# Pseudomonas putida Lipid A biosynthesis lauroyl acyltransferase, putative (PP_0063)

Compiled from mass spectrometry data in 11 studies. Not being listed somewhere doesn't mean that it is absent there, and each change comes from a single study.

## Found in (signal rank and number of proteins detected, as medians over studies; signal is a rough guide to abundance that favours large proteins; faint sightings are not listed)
cultured cells; rank 1200 of 2100 (9 studies, middle half 1200 to 1400)

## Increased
engineered Pseudomonas putida KT2440 strain grown in M9 minimal medium; L-malate added to D-alanine vs D-alanine alone: 1.9-fold (n=3)
Pseudomonas putida KT2440 engineered strain 2595; 48 h vs 8 h in deepwell plates: 2.6-fold (n=3)

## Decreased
cells of engineered Pseudomonas putida KT2440 strains; high sugar mixture vs glucose minimal medium, evolved strain LSM1: 3.8-fold (n=4)